== Endonuclease domain containing 1 (Endod1), Rattus norvegicus [D3ZIP8] ==

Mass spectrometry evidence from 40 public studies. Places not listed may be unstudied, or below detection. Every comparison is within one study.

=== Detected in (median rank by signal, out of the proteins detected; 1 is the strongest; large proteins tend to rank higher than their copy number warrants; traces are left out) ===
- trigeminal ganglion; #88 of 4800 (1 study)
- blood; #210 of 1400 (1 study)
- cultured neuronal cells; #480 of 6300 (1 study)
- cerebellar white matter; #460 of 4900 (1 study)
- spinal cord; #920 of 6700 (2 studies, 380 to 1500)
- glomerulus; #1200 of 6200 (1 study)
- brain; #990 of 3900 (3 studies, 570 to 1900)
- lung; #1400 of 7600 (2 studies, 1300 to 1500)
- cerebellum molecular layer; #1200 of 5100 (1 study)
- spinal dorsal horn; #840 of 1700 (1 study)
- R28 cells; #1600 of 4200 (1 study)
- hippocampus; #1700 of 4400 (7 studies, 1200 to 3500)
- medial amygdala; #1700 of 4500 (1 study)
- NR8383 cells; #2100 of 6000 (1 study)
- frontal cortex; #2200 of 5800 (2 studies, 1200 to 3200)
- INS-1E cells; #3000 of 10000 (1 study)
- neurointermediate lobe of pituitary; #2600 of 7400 (2 studies, 2100 to 3100)
- bone marrow mesenchymal stromal cells; #2800 of 7300 (1 study)
- kidney tubules; #2700 of 5900 (1 study)
- neocortex; #2000 of 3300 (1 study)
- oligodendrocyte precursor cells; #2100 of 3400 (1 study)
- kidney; #2900 of 6500 (2 studies, 2300 to 3400)
- submandibular gland; #2600 of 4700 (1 study)
- left ventricle; #3000 of 5400 (1 study)
- heart; #3500 of 6400 (3 studies, 2700 to 4200)
- left atrium; #3300 of 5600 (1 study)
- right atrium; #3700 of 5700 (1 study)

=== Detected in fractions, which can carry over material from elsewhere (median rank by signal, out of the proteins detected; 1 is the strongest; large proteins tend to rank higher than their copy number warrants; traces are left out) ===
- brain, synaptic vesicles; #490 of 3200 (1 study)
- INS-1E cells, membranes; #1900 of 9300 (1 study)

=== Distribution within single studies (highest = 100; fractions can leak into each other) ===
- lung 100, kidney 57, testis 13
- fractions of INS-1E cells: membranes 100, whole 58, nucleus 19, cytoplasm 2

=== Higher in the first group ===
- neonatal rat ventricular myocytes in culture; Tbx18 transduction vs GFP transduction: 1.4× (n=5)
- primary oligodendrocyte precursor cells from neonatal rat cortex, differentiated in culture; 6 days of differentiation vs undifferentiated: 2.1× (n=2)

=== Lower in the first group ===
- angiotumoroids of primary rat breast tumor cells co-cultured with adipose-derived microvascular fragments in low-attachment culture vs spheroids of rat adipose-derived microvascular fragments grown in low-attachment culture; angiotumoroid (tumor cells plus microvascular fragments) vs microvascular fragment spheroid: 2.2× (n=4)
- frontal cortex of 40-week-old rats; spontaneously hypertensive vs Wistar Kyoto rats, both 40 weeks old: 1.6× (n=4)
- membrane-enriched fraction of rat L6 myoblast cell line differentiated into myotubes; 1 day of differentiation vs undifferentiated myoblasts: 1.4× (n=3)
- membrane-enriched fraction of rat L6 myoblast cell line differentiated into myotubes; 3 days of differentiation vs undifferentiated myoblasts: 1.7× (n=3)
- membrane-enriched fraction of rat L6 myoblast cell line differentiated into myotubes; 7-day myotubes vs undifferentiated myoblasts: 1.3× (n=3)

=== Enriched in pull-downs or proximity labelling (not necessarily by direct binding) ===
- RFP-Trap pull-downs from neonatal rat ventricular myocytes; PDE2A2-mCherry pull-down vs mCherry alone: quantified only in PDE2A2 bait (n=3)

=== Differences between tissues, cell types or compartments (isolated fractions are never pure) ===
- Rattus norvegicus; brain vs liver: quantified only in brain (n=3)
- Rattus norvegicus INS-1E cells; cytoplasm vs total lysate: 44× lower (n=3)
- Rattus norvegicus INS-1E cells; nucleus vs total lysate: 3.2× lower (n=3)
- Rattus norvegicus; tubules vs glomeruli, after ex vivo perifusion: 4.1× lower (n=3)
- Rattus norvegicus; lung vs kidney: 1.6× higher (n=4)
- Rattus norvegicus; testis vs kidney: 4.3× lower (n=4)